== Oryza sativa UDP-glycosyltransferase CGT (CGT) ==

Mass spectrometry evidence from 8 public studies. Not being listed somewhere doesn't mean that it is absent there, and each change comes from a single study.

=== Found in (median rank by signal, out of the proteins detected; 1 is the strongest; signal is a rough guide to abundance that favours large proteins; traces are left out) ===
shoot (Oryza sativa with Rhizoctonia solani)  #2000 of 4300 (1 study)
shoot  #2000 of 4300 (1 study)
leaf  #2900 of 7500 (5 studies, 670 to 4600)
seedling  #2500 of 4200 (1 study)

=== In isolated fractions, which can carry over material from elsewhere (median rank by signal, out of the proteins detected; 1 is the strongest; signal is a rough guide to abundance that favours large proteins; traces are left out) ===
leaf, plasma membrane  #310 of 2000 (1 study)